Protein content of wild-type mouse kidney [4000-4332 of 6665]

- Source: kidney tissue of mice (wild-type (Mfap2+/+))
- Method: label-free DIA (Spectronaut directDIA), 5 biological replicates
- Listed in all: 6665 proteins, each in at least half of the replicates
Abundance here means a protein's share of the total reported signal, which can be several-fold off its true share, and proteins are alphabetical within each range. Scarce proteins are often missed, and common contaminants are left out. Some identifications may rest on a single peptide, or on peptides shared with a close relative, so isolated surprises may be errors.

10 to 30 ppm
{"Gene name": "Aars2", "Protein": "Alanine--tRNA ligase, mitochondrial"}
{"Gene name": "Abraxas2", "Protein": "BRISC complex subunit Abraxas 2"}
{"Gene name": "Adgrg1", "Protein": "Adhesion G-protein coupled receptor G1"}
{"Gene name": "Akap10", "Protein": "A-kinase anchor protein 10, mitochondrial"}
{"Gene name": "Alg5", "Protein": "Dolichyl-phosphate beta-glucosyltransferase"}
{"Gene name": "Alkbh5", "Protein": "RNA demethylase ALKBH5"}
{"Gene name": "Als2", "Protein": "Alsin"}
{"Gene name": "Ankrd13c", "Protein": "Ankyrin repeat domain-containing protein 13C"}
{"Gene name": "Arfgap3", "Protein": "ADP-ribosylation factor GTPase-activating protein 3"}
{"Gene name": "Arhgap35", "Protein": "Rho GTPase-activating protein 35"}
{"Gene name": "Arhgef28", "Protein": "Rho guanine nucleotide exchange factor 28"}
{"Gene name": "Armc6", "Protein": "Armadillo repeat-containing protein 6"}
{"Gene name": "Asb9", "Protein": "Ankyrin repeat and SOCS box protein 9"}
{"Gene name": "Baiap2l1", "Protein": "BAR/IMD domain-containing adapter protein 2-like 1"}
{"Gene name": "Bet1l", "Protein": "BET1-like protein"}
{"Gene name": "Bloc1s5", "Protein": "Biogenesis of lysosome-related organelles complex 1 subunit 5"}
{"Gene name": "Bmpr2", "Protein": "Bone morphogenetic protein receptor type-2"}
{"Gene name": "Bspry", "Protein": "B box and SPRY domain-containing protein"}
{"Gene name": "C1galt1c1", "Protein": "C1GALT1-specific chaperone 1"}
{"Gene name": "C8a", "Protein": "Complement component C8 alpha chain"}
{"Gene name": "C8g", "Protein": "Complement component C8 gamma chain"}
{"Gene name": "Camk1", "Protein": "Calcium/calmodulin-dependent protein kinase type 1"}
{"Gene name": "Cand2", "Protein": "Cullin-associated NEDD8-dissociated protein 2"}
{"Gene name": "Cars2", "Protein": "Probable cysteine--tRNA ligase, mitochondrial"}
{"Gene name": "Casp9", "Protein": "Caspase-9"}
{"Gene name": "Cavin3", "Protein": "Caveolae-associated protein 3"}
{"Gene name": "Ccdc43", "Protein": "Coiled-coil domain-containing protein 43"}
{"Gene name": "Ccny", "Protein": "Cyclin-Y"}
{"Gene name": "Cd200", "Protein": "OX-2 membrane glycoprotein"}
{"Gene name": "Cd34", "Protein": "Hematopoietic progenitor cell antigen CD34"}
{"Gene name": "Cd99l2", "Protein": "CD99 antigen-like protein 2"}
{"Gene name": "Cdc42bpa", "Protein": "Serine/threonine-protein kinase MRCK alpha"}
{"Gene name": "Cdc42bpg", "Protein": "Serine/threonine-protein kinase MRCK gamma"}
{"Gene name": "Cdipt", "Protein": "CDP-diacylglycerol--inositol 3-phosphatidyltransferase"}
{"Gene name": "Cdk11b", "Protein": "Cyclin-dependent kinase 11B"}
{"Gene name": "Cert1", "Protein": "Ceramide transfer protein"}
{"Gene name": "Chmp1a", "Protein": "Charged multivesicular body protein 1a"}
{"Gene name": "Chmp1b1", "Protein": "Charged multivesicular body protein 1B1"}
{"Gene name": "Cmtr1", "Protein": "Cap-specific mRNA (nucleoside-2'-O-)-methyltransferase 1"}
{"Gene name": "Cnot9", "Protein": "CCR4-NOT transcription complex subunit 9"}
{"Gene name": "Cnpy4", "Protein": "Protein canopy homolog 4"}
{"Gene name": "Cnrip1", "Protein": "CB1 cannabinoid receptor-interacting protein 1"}
{"Gene name": "Cog1", "Protein": "Conserved oligomeric Golgi complex subunit 1"}
{"Gene name": "Cox17", "Protein": "Cytochrome c oxidase copper chaperone"}
{"Gene name": "Cpn1", "Protein": "Carboxypeptidase N catalytic chain"}
{"Gene name": "Crbn", "Protein": "Protein cereblon"}
{"Gene name": "Crlf3", "Protein": "Cytokine receptor-like factor 3"}
{"Gene name": "Ctdnep1", "Protein": "CTD nuclear envelope phosphatase 1"}
{"Gene name": "Ctnnbl1", "Protein": "Beta-catenin-like protein 1"}
{"Gene name": "Ctr9", "Protein": "RNA polymerase-associated protein CTR9 homolog"}
{"Gene name": "Cygb", "Protein": "Cytoglobin"}
{"Gene name": "Cyria", "Protein": "CYFIP-related Rac1 interactor A"}
{"Gene name": "Dapk1", "Protein": "Death-associated protein kinase 1"}
{"Gene name": "Dcaf7", "Protein": "DDB1- and CUL4-associated factor 7"}
{"Gene name": "Dclk1", "Protein": "Serine/threonine-protein kinase DCLK1"}
{"Gene name": "Dda1", "Protein": "DET1- and DDB1-associated protein 1"}
{"Gene name": "Ddhd2", "Protein": "Triacylglycerol hydrolase DDHD2"}
{"Gene name": "Ddx50", "Protein": "ATP-dependent RNA helicase DDX50"}
{"Gene name": "Dennd1a", "Protein": "DENN domain-containing protein 1A"}
{"Gene name": "Dhdds", "Protein": "Dehydrodolichyl diphosphate synthase complex subunit Dhdds"}
{"Gene name": "Dhdh", "Protein": "Trans-1,2-dihydrobenzene-1,2-diol dehydrogenase"}
{"Gene name": "Dis3", "Protein": "Exosome complex exonuclease RRP44"}
{"Gene name": "Dkc1", "Protein": "H/ACA ribonucleoprotein complex subunit DKC1"}
{"Gene name": "Dlg2", "Protein": "Disks large homolog 2"}
{"Gene name": "Dmd", "Protein": "Dystrophin"}
{"Gene name": "Dnajc5", "Protein": "DnaJ homolog subfamily C member 5"}
{"Gene name": "Dpp9", "Protein": "Dipeptidyl peptidase 9"}
{"Gene name": "Dsg3", "Protein": "Desmoglein-3"}
{"Gene name": "Dusp22", "Protein": "Dual specificity protein phosphatase 22"}
{"Gene name": "Dynll1", "Protein": "Dynein light chain 1, cytoplasmic"}
{"Gene name": "Egfr", "Protein": "Epidermal growth factor receptor"}
{"Gene name": "Egln1", "Protein": "Egl nine homolog 1"}
{"Gene name": "Eif2b5", "Protein": "Translation initiation factor eIF2B subunit epsilon"}
{"Gene name": "Eif2d", "Protein": "Eukaryotic translation initiation factor 2D"}
{"Gene name": "Elovl5", "Protein": "Very long chain fatty acid elongase 5"}
{"Gene name": "Elp6", "Protein": "Elongator complex protein 6"}
{"Gene name": "Emg1", "Protein": "Ribosomal RNA small subunit methyltransferase NEP1"}
{"Gene name": "Enah", "Protein": "Protein enabled homolog"}
{"Gene name": "Engase", "Protein": "Cytosolic endo-beta-N-acetylglucosaminidase"}
{"Gene name": "Enpp1", "Protein": "Ectonucleotide pyrophosphatase/phosphodiesterase family member 1"}
{"Gene name": "Entpd2", "Protein": "Ectonucleoside triphosphate diphosphohydrolase 2"}
{"Gene name": "Exosc3", "Protein": "Exosome complex component RRP40"}
{"Gene name": "Exosc7", "Protein": "Exosome complex exonuclease RRP42"}
{"Gene name": "F12", "Protein": "Coagulation factor XII"}
{"Gene name": "Faim", "Protein": "Fas apoptotic inhibitory molecule 1"}
{"Gene name": "Fam120c", "Protein": "Constitutive coactivator of PPAR-gamma-like protein 2"}
{"Gene name": "Fam83h", "Protein": "Protein FAM83H"}
{"Gene name": "Fbxo6", "Protein": "F-box only protein 6"}
{"Gene name": "Fez2", "Protein": "Fasciculation and elongation protein zeta-2"}
{"Gene name": "Fhip1b", "Protein": "FHF complex subunit HOOK-interacting protein 1B"}
{"Gene name": "Fip1l1", "Protein": "Pre-mRNA 3'-end-processing factor FIP1"}
{"Gene name": "Fitm2", "Protein": "Acyl-coenzyme A diphosphatase FITM2"}
{"Gene name": "Fntb", "Protein": "Protein farnesyltransferase subunit beta"}
{"Gene name": "Frk", "Protein": "Tyrosine-protein kinase FRK"}
{"Gene name": "Fuom", "Protein": "Fucose mutarotase"}
{"Gene name": "G6pc3", "Protein": "Glucose-6-phosphatase 3"}
{"Gene name": "Galnt2", "Protein": "Polypeptide N-acetylgalactosaminyltransferase 2"}
{"Gene name": "Gimap5/Gimap3", "Protein": "GTPase IMAP family member 5"}
{"Gene name": "Gng4", "Protein": "Guanine nucleotide-binding protein G(I)/G(S)/G(O) subunit gamma-4"}
{"Gene name": "Gnl3", "Protein": "Guanine nucleotide-binding protein-like 3"}
{"Gene name": "Golph3l", "Protein": "Golgi phosphoprotein 3-like"}
{"Gene name": "Gosr1", "Protein": "Golgi SNAP receptor complex member 1"}
{"Gene name": "Gprc5a", "Protein": "Retinoic acid-induced protein 3"}
{"Gene name": "Gpt", "Protein": "Alanine aminotransferase 1"}
{"Gene name": "Gpt2", "Protein": "Alanine aminotransferase 2"}
{"Gene name": "Gsdmd", "Protein": "Gasdermin-D"}
{"Gene name": "Gucy1a1", "Protein": "Guanylate cyclase soluble subunit alpha-1"}
{"Gene name": "H1-1", "Protein": "Histone H1.1"}
{"Gene name": "H2-Q10", "Protein": "H-2 class I histocompatibility antigen, Q10 alpha chain"}
{"Gene name": "Hax1", "Protein": "HCLS1-associated protein X-1"}
{"Gene name": "Hddc3", "Protein": "Guanosine-3',5'-bis(diphosphate) 3'-pyrophosphohydrolase MESH1"}
{"Gene name": "Heatr5a", "Protein": "HEAT repeat-containing protein 5A"}
{"Gene name": "Hgsnat", "Protein": "Heparan-alpha-glucosaminide N-acetyltransferase"}
{"Gene name": "Hopx", "Protein": "Homeodomain-only protein"}
{"Gene name": "Hpd", "Protein": "4-hydroxyphenylpyruvate dioxygenase"}
{"Gene name": "Htatsf1", "Protein": "17S U2 SnRNP complex component HTATSF1"}
{"Gene name": "Igsf11", "Protein": "Immunoglobulin superfamily member 11"}
{"Gene name": "Ikbkb", "Protein": "Inhibitor of nuclear factor kappa-B kinase subunit beta"}
{"Gene name": "Ints1", "Protein": "Integrator complex subunit 1"}
{"Gene name": "Ints5", "Protein": "Integrator complex subunit 5"}
{"Gene name": "Irf2bp2", "Protein": "Interferon regulatory factor 2-binding protein 2"}
{"Gene name": "Itga3", "Protein": "Integrin alpha-3"}
{"Gene name": "Itgb5", "Protein": "Integrin beta-5"}
{"Gene name": "Iws1", "Protein": "Protein IWS1 homolog"}
{"Gene name": "Jpt1", "Protein": "Jupiter microtubule associated homolog 1"}
{"Gene name": "Kcnj10", "Protein": "ATP-sensitive inward rectifier potassium channel 10"}
{"Gene name": "Kcnq1", "Protein": "Potassium voltage-gated channel subfamily KQT member 1"}
{"Gene name": "Kdsr", "Protein": "3-ketodihydrosphingosine reductase"}
{"Gene name": "Kirrel1", "Protein": "Kin of IRRE-like protein 1"}
{"Gene name": "Klhdc4", "Protein": "Kelch domain-containing protein 4"}
{"Gene name": "Larp1", "Protein": "La-related protein 1"}
{"Gene name": "Lemd3", "Protein": "Inner nuclear membrane protein Man1"}
{"Gene name": "Lgals9", "Protein": "Galectin-9"}
{"Gene name": "Lipe", "Protein": "Hormone-sensitive lipase"}
{"Gene name": "Lipt1", "Protein": "Lipoyl amidotransferase LIPT1, mitochondrial"}
{"Gene name": "Lrrc19", "Protein": "Leucine-rich repeat-containing protein 19"}
{"Gene name": "Lrrk2", "Protein": "Leucine-rich repeat serine/threonine-protein kinase 2"}
{"Gene name": "Lsm6", "Protein": "U6 snRNA-associated Sm-like protein LSm6"}
{"Gene name": "Luzp1", "Protein": "Leucine zipper protein 1"}
{"Gene name": "Map3k2", "Protein": "Mitogen-activated protein kinase kinase kinase 2"}
{"Gene name": "Marchf5", "Protein": "E3 ubiquitin-protein ligase MARCHF5"}
{"Gene name": "Mboat7", "Protein": "Membrane-bound acylglycerophosphatidylinositol O-acyltransferase MBOAT7"}
{"Gene name": "Mcrip2", "Protein": "MAPK regulated corepressor interacting protein 2"}
{"Gene name": "Metap1d", "Protein": "Methionine aminopeptidase 1D, mitochondrial"}
{"Gene name": "Mfsd10", "Protein": "Major facilitator superfamily domain-containing protein 10"}
{"Gene name": "Mgat1", "Protein": "Alpha-1,3-mannosyl-glycoprotein 2-beta-N-acetylglucosaminyltransferase"}
{"Gene name": "Micu1", "Protein": "Calcium uptake protein 1, mitochondrial"}
{"Gene name": "Miga1", "Protein": "Mitoguardin 1"}
{"Gene name": "Mindy3", "Protein": "Ubiquitin carboxyl-terminal hydrolase MINDY-3"}
{"Gene name": "Mipep", "Protein": "Mitochondrial intermediate peptidase"}
{"Gene name": "Mrgbp", "Protein": "MRG/MORF4L-binding protein"}
{"Gene name": "Mrpl28", "Protein": "Large ribosomal subunit protein bL28m"}
{"Gene name": "Mrpl53", "Protein": "Large ribosomal subunit protein mL53"}
{"Gene name": "Mrps16", "Protein": "Small ribosomal subunit protein bS16m"}
{"Gene name": "Mrps24", "Protein": "Small ribosomal subunit protein uS3m"}
{"Gene name": "Mta1", "Protein": "Metastasis-associated protein MTA1"}
{"Gene name": "Mtatp6", "Protein": "ATP synthase F(0) complex subunit a"}
{"Gene name": "Mthfsd", "Protein": "Methenyltetrahydrofolate synthase domain-containing protein"}
{"Gene name": "Mturn", "Protein": "Maturin"}
{"Gene name": "Naa10", "Protein": "N-alpha-acetyltransferase 10"}
{"Gene name": "Ncald", "Protein": "Neurocalcin-delta"}
{"Gene name": "Ncor1", "Protein": "Nuclear receptor corepressor 1"}
{"Gene name": "Ndel1", "Protein": "Nuclear distribution protein nudE-like 1"}
{"Gene name": "Ndufaf6", "Protein": "NADH dehydrogenase (ubiquinone) complex I, assembly factor 6"}
{"Gene name": "Nelfb", "Protein": "Negative elongation factor B"}
{"Gene name": "Nfkb2", "Protein": "Nuclear factor NF-kappa-B p100 subunit"}
{"Gene name": "Nfkbia", "Protein": "NF-kappa-B inhibitor alpha"}
{"Gene name": "Nifk", "Protein": "MKI67 FHA domain-interacting nucleolar phosphoprotein"}
{"Gene name": "Nipsnap3b", "Protein": "Protein NipSnap homolog 3B"}
{"Gene name": "Nmd3", "Protein": "60S ribosomal export protein NMD3"}
{"Gene name": "Nmi", "Protein": "N-myc-interactor"}
{"Gene name": "Nmnat1", "Protein": "Nicotinamide/nicotinic acid mononucleotide adenylyltransferase 1"}
{"Gene name": "Nnt", "Protein": "NAD(P) transhydrogenase, mitochondrial"}
{"Gene name": "Nol6", "Protein": "Nucleolar protein 6"}
{"Gene name": "Nr2f2", "Protein": "COUP transcription factor 2"}
{"Gene name": "Nr3c1", "Protein": "Glucocorticoid receptor"}
{"Gene name": "Nt5dc1", "Protein": "5'-nucleotidase domain-containing protein 1"}
{"Gene name": "Nudt16", "Protein": "U8 snoRNA-decapping enzyme"}
{"Gene name": "Nudt9", "Protein": "ADP-ribose pyrophosphatase, mitochondrial"}
{"Gene name": "Nup133", "Protein": "Nuclear pore complex protein Nup133"}
{"Gene name": "Nup50", "Protein": "Nuclear pore complex protein Nup50"}
{"Gene name": "Oard1", "Protein": "ADP-ribose glycohydrolase OARD1"}
{"Gene name": "Oma1", "Protein": "Metalloendopeptidase OMA1, mitochondrial"}
{"Gene name": "P06330", "Protein": "Ig heavy chain V region AC38 205.12"}
{"Gene name": "P4ha2", "Protein": "Prolyl 4-hydroxylase subunit alpha-2"}
{"Gene name": "Paf1", "Protein": "RNA polymerase II-associated factor 1 homolog"}
{"Gene name": "Pars2", "Protein": "Probable proline--tRNA ligase, mitochondrial"}
{"Gene name": "Pcna", "Protein": "Proliferating cell nuclear antigen"}
{"Gene name": "Pdcl3", "Protein": "Phosducin-like protein 3"}
{"Gene name": "Pde12", "Protein": "2',5'-phosphodiesterase 12"}
{"Gene name": "Pde5a", "Protein": "cGMP-specific 3',5'-cyclic phosphodiesterase"}
{"Gene name": "Pde6d", "Protein": "Retinal rod rhodopsin-sensitive cGMP 3',5'-cyclic phosphodiesterase subunit delta"}
{"Gene name": "Pelo", "Protein": "Protein pelota homolog"}
{"Gene name": "Pex10", "Protein": "Peroxisome biogenesis factor 10"}
{"Gene name": "Pgm5", "Protein": "Phosphoglucomutase-like protein 5"}
{"Gene name": "Pigk", "Protein": "GPI-anchor transamidase"}
{"Gene name": "Pigu", "Protein": "GPI-anchor transamidase component PIGU"}
{"Gene name": "Pin4", "Protein": "Peptidyl-prolyl cis-trans isomerase NIMA-interacting 4"}
{"Gene name": "Pithd1", "Protein": "PITH domain-containing protein 1"}
{"Gene name": "Pkd2", "Protein": "Polycystin-2"}
{"Gene name": "Plaat3/Plaat5", "Protein": "Phospholipase A and acyltransferase 3"}
{"Gene name": "Plekha7", "Protein": "Pleckstrin homology domain-containing family A member 7"}
{"Gene name": "Plod3", "Protein": "Multifunctional procollagen lysine hydroxylase and glycosyltransferase LH3"}
{"Gene name": "Plrg1", "Protein": "Pleiotropic regulator 1"}
{"Gene name": "Plscr3", "Protein": "Phospholipid scramblase 3"}
{"Gene name": "Pltp", "Protein": "Phospholipid transfer protein"}
{"Gene name": "Plxdc2", "Protein": "Plexin domain-containing protein 2"}
{"Gene name": "Pnkp", "Protein": "Bifunctional polynucleotide phosphatase/kinase"}
{"Gene name": "Pofut1", "Protein": "GDP-fucose protein O-fucosyltransferase 1"}
{"Gene name": "Poglut1", "Protein": "Protein O-glucosyltransferase 1"}
{"Gene name": "Polr2h", "Protein": "DNA-directed RNA polymerases I, II, and III subunit RPABC3"}
{"Gene name": "Polr2i", "Protein": "DNA-directed RNA polymerase II subunit RPB9"}
{"Gene name": "Pom121", "Protein": "Nuclear envelope pore membrane protein POM 121"}
{"Gene name": "Ppil3", "Protein": "Peptidyl-prolyl cis-trans isomerase-like 3"}
{"Gene name": "Ppp2r5b", "Protein": "Serine/threonine-protein phosphatase 2A 56 kDa regulatory subunit beta isoform"}
{"Gene name": "Ppt2", "Protein": "Lysosomal thioesterase PPT2"}
{"Gene name": "Prcp", "Protein": "Lysosomal Pro-X carboxypeptidase"}
{"Gene name": "Prkci", "Protein": "Protein kinase C iota type"}
{"Gene name": "Prp4k", "Protein": "Serine/threonine-protein kinase PRP4 homolog"}
{"Gene name": "Prpsap1", "Protein": "Phosphoribosyl pyrophosphate synthase-associated protein 1"}
{"Gene name": "Prr15", "Protein": "Proline-rich protein 15"}
{"Gene name": "Psmd10", "Protein": "26S proteasome non-ATPase regulatory subunit 10"}
{"Gene name": "Psmg1", "Protein": "Proteasome assembly chaperone 1"}
{"Gene name": "Ptdss2", "Protein": "Phosphatidylserine synthase 2"}
{"Gene name": "Ptpn13", "Protein": "Tyrosine-protein phosphatase non-receptor type 13"}
{"Gene name": "Ptpn9", "Protein": "Tyrosine-protein phosphatase non-receptor type 9"}
{"Gene name": "Pxk", "Protein": "PX domain-containing protein kinase-like protein"}
{"Gene name": "Q8WUR0", "Protein": "Protein C19orf12 homolog"}
{"Gene name": "Qtrt1", "Protein": "Queuine tRNA-ribosyltransferase catalytic subunit 1"}
{"Gene name": "R3hdm4", "Protein": "R3H domain-containing protein 4"}
{"Gene name": "Rab11a", "Protein": "Ras-related protein Rab-11A"}
{"Gene name": "Rab23", "Protein": "Ras-related protein Rab-23"}
{"Gene name": "Rab25", "Protein": "Ras-related protein Rab-25"}
{"Gene name": "Rab3gap2", "Protein": "Rab3 GTPase-activating protein non-catalytic subunit"}
{"Gene name": "Ralgapa1", "Protein": "Ral GTPase-activating protein subunit alpha-1"}
{"Gene name": "Rap1gap", "Protein": "Rap1 GTPase-activating protein 1"}
{"Gene name": "Rap2b", "Protein": "Ras-related protein Rap-2b"}
{"Gene name": "Rarres2", "Protein": "Retinoic acid receptor responder protein 2"}
{"Gene name": "Rbm27", "Protein": "RNA-binding protein 27"}
{"Gene name": "Reps2", "Protein": "RalBP1-associated Eps domain-containing protein 2"}
{"Gene name": "Riox2", "Protein": "Ribosomal oxygenase 2"}
{"Gene name": "Rnf123", "Protein": "E3 ubiquitin-protein ligase RNF123"}
{"Gene name": "Rnf126", "Protein": "E3 ubiquitin-protein ligase RNF126"}
{"Gene name": "Rnf213", "Protein": "E3 ubiquitin-protein ligase RNF213"}
{"Gene name": "RO60", "Protein": "RNA-binding protein Ro60"}
{"Gene name": "Rpp30", "Protein": "Ribonuclease P protein subunit p30"}
{"Gene name": "Rrp9", "Protein": "U3 small nucleolar RNA-interacting protein 2"}
{"Gene name": "Saal1", "Protein": "Protein SAAL1"}
{"Gene name": "Scamp5", "Protein": "Secretory carrier-associated membrane protein 5"}
{"Gene name": "Sdf2", "Protein": "Stromal cell-derived factor 2"}
{"Gene name": "Sdf4", "Protein": "45 kDa calcium-binding protein"}
{"Gene name": "Selenoh", "Protein": "Selenoprotein H"}
{"Gene name": "Sepsecs", "Protein": "O-phosphoseryl-tRNA(Sec) selenium transferase"}
{"Gene name": "Sf3a2", "Protein": "Splicing factor 3A subunit 2"}
{"Gene name": "Sgpp1", "Protein": "Sphingosine-1-phosphate phosphatase 1"}
{"Gene name": "Sil1", "Protein": "Nucleotide exchange factor SIL1"}
{"Gene name": "Slc14a2", "Protein": "Urea transporter 2"}
{"Gene name": "Slc1a5", "Protein": "Neutral amino acid transporter B(0)"}
{"Gene name": "Slc25a19", "Protein": "Mitochondrial thiamine pyrophosphate carrier"}
{"Gene name": "Slc2a4", "Protein": "Solute carrier family 2, facilitated glucose transporter member 4"}
{"Gene name": "Slc35a1", "Protein": "CMP-sialic acid transporter"}
{"Gene name": "Slc35a2", "Protein": "UDP-galactose translocator"}
{"Gene name": "Slc35f6", "Protein": "Solute carrier family 35 member F6"}
{"Gene name": "Slc49a4", "Protein": "Solute carrier family 49 member 4"}
{"Gene name": "Slc52a2", "Protein": "Solute carrier family 52, riboflavin transporter, member 2"}
{"Gene name": "Smug1", "Protein": "Single-strand selective monofunctional uracil DNA glycosylase"}
{"Gene name": "Sod3", "Protein": "Extracellular superoxide dismutase [Cu-Zn]"}
{"Gene name": "Sort1", "Protein": "Sortilin"}
{"Gene name": "Sp1", "Protein": "Transcription factor Sp1"}
{"Gene name": "Spart", "Protein": "Spartin"}
{"Gene name": "St8sia1", "Protein": "Alpha-N-acetylneuraminide alpha-2,8-sialyltransferase"}
{"Gene name": "Stk26", "Protein": "Serine/threonine-protein kinase 26"}
{"Gene name": "Stk4", "Protein": "Serine/threonine-protein kinase 4"}
{"Gene name": "Ston1", "Protein": "Stonin-1"}
{"Gene name": "Strn4", "Protein": "Striatin-4"}
{"Gene name": "Stx2", "Protein": "Syntaxin-2"}
{"Gene name": "Stx5", "Protein": "Syntaxin-5"}
{"Gene name": "Sumf2", "Protein": "Inactive C-alpha-formylglycine-generating enzyme 2"}
{"Gene name": "Sumo3", "Protein": "Small ubiquitin-related modifier 3"}
{"Gene name": "Sun2", "Protein": "SUN domain-containing protein 2"}
{"Gene name": "Sytl4", "Protein": "Synaptotagmin-like protein 4"}
{"Gene name": "Tatdn1", "Protein": "Deoxyribonuclease TATDN1"}
{"Gene name": "Tbc1d22a", "Protein": "TBC1 domain family member 22A"}
{"Gene name": "Tbck", "Protein": "TBC domain-containing protein kinase-like protein"}
{"Gene name": "Tbl1xr1", "Protein": "F-box-like/WD repeat-containing protein TBL1XR1"}
{"Gene name": "Tbl2", "Protein": "Transducin beta-like protein 2"}
{"Gene name": "Tcerg1", "Protein": "Transcription elongation regulator 1"}
{"Gene name": "Tdrp", "Protein": "Testis development-related protein"}
{"Gene name": "Tefm", "Protein": "Transcription elongation factor, mitochondrial"}
{"Gene name": "Tfcp2l1", "Protein": "Transcription factor CP2-like protein 1"}
{"Gene name": "Tfip11", "Protein": "Tuftelin-interacting protein 11"}
{"Gene name": "Tgfbi", "Protein": "Transforming growth factor-beta-induced protein ig-h3"}
{"Gene name": "Thbd", "Protein": "Thrombomodulin"}
{"Gene name": "Thoc1", "Protein": "THO complex subunit 1"}
{"Gene name": "Thoc3", "Protein": "THO complex subunit 3"}
{"Gene name": "Tigar", "Protein": "Fructose-2,6-bisphosphatase TIGAR"}
{"Gene name": "Tinagl1", "Protein": "Tubulointerstitial nephritis antigen-like"}
{"Gene name": "Tmem106b", "Protein": "Transmembrane protein 106B"}
{"Gene name": "Tmem143", "Protein": "Transmembrane protein 143"}
{"Gene name": "Tmem230", "Protein": "Transmembrane protein 230"}
{"Gene name": "Tmem69", "Protein": "Transmembrane protein 69"}
{"Gene name": "Tmf1", "Protein": "TATA element modulatory factor"}
{"Gene name": "Toe1", "Protein": "Target of EGR1 protein 1"}
{"Gene name": "Tomm40l", "Protein": "Mitochondrial import receptor subunit TOM40B"}
{"Gene name": "Top3b", "Protein": "DNA topoisomerase 3-beta-1"}
{"Gene name": "Tpcn1", "Protein": "Two pore calcium channel protein 1"}
{"Gene name": "Tppp3", "Protein": "Tubulin polymerization-promoting protein family member 3"}
{"Gene name": "Trappc10", "Protein": "Trafficking protein particle complex subunit 10"}
{"Gene name": "Trappc12", "Protein": "Trafficking protein particle complex subunit 12"}
{"Gene name": "Trip6", "Protein": "Thyroid receptor-interacting protein 6"}
{"Gene name": "Trmt5", "Protein": "tRNA (guanine(37)-N(1))-methyltransferase"}
{"Gene name": "Tsc2", "Protein": "Tuberin"}
{"Gene name": "Ttc7a", "Protein": "Tetratricopeptide repeat protein 7A"}
{"Gene name": "Tubb1", "Protein": "Tubulin beta-1 chain"}
{"Gene name": "Tubb4a", "Protein": "Tubulin beta-4A chain"}
{"Gene name": "Txndc9", "Protein": "Thioredoxin domain-containing protein 9"}
{"Gene name": "Ube2b", "Protein": "Ubiquitin-conjugating enzyme E2 B"}
{"Gene name": "Upp1", "Protein": "Uridine phosphorylase 1"}
{"Gene name": "Uros", "Protein": "Uroporphyrinogen-III synthase"}
{"Gene name": "Usp20", "Protein": "Ubiquitin carboxyl-terminal hydrolase 20"}
{"Gene name": "Utp20", "Protein": "Small subunit processome component 20 homolog"}
{"Gene name": "Vcan", "Protein": "Versican core protein"}
{"Gene name": "Vps28", "Protein": "Vacuolar protein sorting-associated protein 28 homolog"}
{"Gene name": "Vps33a", "Protein": "Vacuolar protein sorting-associated protein 33A"}
{"Gene name": "Vti1a", "Protein": "Vesicle transport through interaction with t-SNAREs homolog 1A"}
{"Gene name": "Wdr4", "Protein": "tRNA (guanine-N(7)-)-methyltransferase non-catalytic subunit WDR4"}
{"Gene name": "Wipi2", "Protein": "WD repeat domain phosphoinositide-interacting protein 2"}
{"Gene name": "Wwc2", "Protein": "Protein WWC2"}
{"Gene name": "Xrcc4", "Protein": "DNA repair protein XRCC4"}
{"Gene name": "Yrdc", "Protein": "Threonylcarbamoyl-AMP synthase"}
{"Gene name": "Zbtb41", "Protein": "Zinc finger and BTB domain-containing protein 41"}
{"Gene name": "Zng1", "Protein": "Zinc-regulated GTPase metalloprotein activator 1"}
{"Gene name": "Zswim8", "Protein": "Zinc finger SWIM domain-containing protein 8"}